Cer 44:2;O3

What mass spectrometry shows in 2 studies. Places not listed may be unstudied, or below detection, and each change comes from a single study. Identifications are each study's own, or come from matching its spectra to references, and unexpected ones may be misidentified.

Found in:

- liver (Mus musculus) | 1 study
- liver tumor (Mus musculus) | 1 study
- bone marrow-derived macrophages (Mus musculus) | 1 study

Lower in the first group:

- LPS plus IFNγ vs untreated [bone marrow-derived macrophages from mice]: 9.7× (n=4)